## rpa-1 – Replication protein A subunit, Neurospora crassa

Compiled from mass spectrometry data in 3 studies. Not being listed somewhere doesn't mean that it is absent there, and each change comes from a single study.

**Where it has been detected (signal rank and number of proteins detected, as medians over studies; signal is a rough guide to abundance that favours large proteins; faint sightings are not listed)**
- conidia: rank 590 of 3600 (1 study)
- mycelium: rank 640 of 3600 (1 study)
- cultured cells: rank 1000 of 3200 (2 studies, 700 to 1400)